== HHIP – Hedgehog-interacting protein, Homo sapiens ==

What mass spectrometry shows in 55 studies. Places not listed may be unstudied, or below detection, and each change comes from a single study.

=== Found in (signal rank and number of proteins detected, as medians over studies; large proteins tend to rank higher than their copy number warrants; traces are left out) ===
  endothelial cells [no. 91 of 4300 (1 study)]
  internal thoracic artery endothelial cells [no. 120 of 3000 (1 study)]
  cardiac endothelial cells [no. 230 of 8400 (1 study)]
  blood outgrowth endothelial cells [no. 240 of 8300 (1 study)]
  aortic endothelial cells [no. 210 of 6100 (2 studies, 130 to 300)]
  brain endothelial cells [no. 460 of 8500 (1 study)]
  liver endothelial cells [no. 470 of 8400 (1 study)]
  kidney endothelial cells [no. 480 of 8500 (1 study)]
  lung endothelial cells [no. 480 of 8500 (1 study)]
  dermal lymphatic endothelial cells [no. 500 of 4600 (1 study)]
  NP/inner annulus fibrosus [no. 320 of 990 (1 study)]
  nucleus pulposus [no. 330 of 830 (1 study)]
  HUVEC [no. 930 of 6000 (7 studies, 300 to 2200)]
  inner annulus fibrosus [no. 440 of 970 (1 study)]
  lung microvascular endothelial cells [no. 1100 of 4600 (1 study)]
  coronary artery endothelial cells [no. 1100 of 3900 (4 studies, 100 to 2000)]
  cardiac fibroblasts [no. 1200 of 3900 (1 study)]
  endothelial colony forming cells [no. 2000 of 8300 (1 study)]
  pheochromocytoma cells [no. 1400 of 3600 (1 study)]
  aortic smooth muscle cells [no. 1700 of 5300 (1 study)]
  brain microvascular endothelial cells [no. 1900 of 6500 (2 studies, 400 to 3400)]
  umbilical vein endothelial cells [no. 1900 of 5600 (4 studies, 240 to 3600)]
  placenta barrier model [no. 2700 of 7000 (1 study)]
  hTERT RPE-1 cells [no. 2500 of 5500 (2 studies, 2400 to 2500)]
  HT-1080 cells [no. 3300 of 8500 (2 studies, 2000 to 4600)]
  dermal microvascular endothelial cells [no. 2900 of 6500 (1 study)]
  RD cells [no. 2600 of 5100 (1 study)]
  CuFi-5 cells [no. 2400 of 3700 (1 study)]
  intracellular in epithelial cells (Pseudomonas aeruginosa with Homo sapiens) [no. 2700 of 4200 (1 study)]
  EA.hy926 cells [no. 3700 of 7900 (2 studies, 3000 to 4400)]
  kidney tubular epithelial cells [no. 4500 of 9200 (1 study)]
  white matter [no. 4100 of 6900 (1 study)]
  iPSC-derived endothelial cells [no. 4700 of 6700 (1 study)]
  lentoid bodies [no. 6000 of 8700 (1 study)]

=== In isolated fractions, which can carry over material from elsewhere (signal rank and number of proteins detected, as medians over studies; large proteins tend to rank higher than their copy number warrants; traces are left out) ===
  UM-UC-3 cells, extracellular matrix [no. 43 of 650 (1 study)]
  HUVEC, extracellular matrix deposit [no. 83 of 1700 (1 study)]
  HUVEC, culture medium [no. 120 of 3100 (1 study)]
  J82 cells, extracellular matrix [no. 82 of 430 (1 study)]
  LN-308 cells, culture medium [no. 130 of 1100 (1 study)]
  brain microvascular endothelial cells, extracellular vesicles [no. 160 of 1500 (1 study)]
  hTERT-RPE1 cells, culture medium [no. 110 of 540 (1 study)]
  fibroblasts, culture medium [no. 99 of 400 (1 study)]
  iPSC-derived cardiac fibroblast matrix, decellularized extracellular matrix [no. 950 of 5700 (1 study)]

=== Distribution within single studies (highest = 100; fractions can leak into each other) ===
  BT-549 cells 100, HCC1569 cells 34, HCC1187 cells 32, HCC70 cells 28, down to LCC2 cells 20
  COG-LL-317 cells 100, MOLT-17 cells 39, Jurkat cells 29, CCRF-CEM cells 25, down to LC4-1 cells 3
  PH5CM-LTb1 cells 100, PH5CH-LTm cells 75, PH5CH cells 31, SNU-182 cells 4, down to Hep3B cells 1

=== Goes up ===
  extracellular vesicles isolated from human amniotic fluid; term vs second trimester gestation: quantified only in Term (n=6)
  primary human coronary artery endothelial cells cultured for 7 days; 1% O2 vs 20% O2 for 7 days: 3.9× (n=5)
  human iPSC-derived endothelial cells vs human induced pluripotent stem cells; iPSC-derived endothelial cells (day 21) vs undifferentiated iPSCs: quantified only in iEC (n=3)
  human induced pluripotent stem cells differentiated into keratinocytes in culture; day 17 of differentiation vs day 0: quantified only in Day 17 (n=5)
  human KOLF2.1J iPSCs differentiated into neurons in culture; day 7 of neuronal differentiation vs undifferentiated iPSCs: 3.5× (n=5)
  human KOLF2.1J iPSCs differentiated into neurons in culture; day 10 of neuronal differentiation vs undifferentiated iPSCs: 2.3× (n=5)
  human KOLF2.1J iPSCs differentiated into neurons in culture; day 14 of neuronal differentiation vs undifferentiated iPSCs: 3.6× (n=5)
  human KOLF2.1J iPSCs differentiated into neurons in culture; day 21 of neuronal differentiation vs undifferentiated iPSCs: 3.5× (n=5)
  human KOLF2.1J iPSCs differentiated into neurons in culture; day 28 of neuronal differentiation vs undifferentiated iPSCs: 3.9× (n=5)

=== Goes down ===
  cultured human dermal microvascular endothelial cells from foreskin; 100 µM vemurafenib vs DMSO control (1 h): 1.5× (n=3)
  human hTERT RPE-1 retinal pigment epithelial cells; ionizing radiation-induced senescence vs proliferating cells: 2.5× (n=4)
  proliferative early-passage human IMR90 lung fibroblasts; DMAG-17 (3 days) vs untreated: 2.3× (n=3)
  proliferative early-passage human IMR90 lung fibroblasts; serum starvation (0.01% FBS, 1 day) vs complete medium: 3.1× (n=3)
  serum-free culture medium of human MDA-MB-231 breast cancer cells; palbociclib (7 days) vs DMSO: 1.3× (n=3)
  primary human umbilical vein endothelial cells (HUVEC) cultured in vitro; 1 mM glyoxal (48 h) vs untreated: 1.9× (n=4)
  human umbilical vein endothelial cells (HUVEC) cultured under flow or static conditions; laminar vs oscillatory shear stress: 2.8× (n=4)

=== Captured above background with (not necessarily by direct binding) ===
  GFP-Trap pull-downs from human hTERT-RPE1 cells stably expressing GFP-WDFY2 vs GFP-Trap pull-downs from human hTERT-RPE1 cells stably expressing GFP; GFP-WDFY2 pull-down vs GFP alone: quantified only in GFP-WDFY2 (n=3)

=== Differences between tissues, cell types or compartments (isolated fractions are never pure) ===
  Homo sapiens cardiac progenitor cells extracellular vesicles; P1 subpopulation vs unfractionated bulk sEVs: 2.4× lower (n=4)
  Homo sapiens; immortalized HCMEC/D3 cells vs primary HBMVEC: 5.8× lower (n=3)
  Homo sapiens; HUVECs vs iPSCs: quantified only in HUVEC (n=3)
  extracellular vesicles from conditioned medium of human Jurkat cells; 100,000 g pellet vs 10,000 g pellet: 2.3× higher (n=3)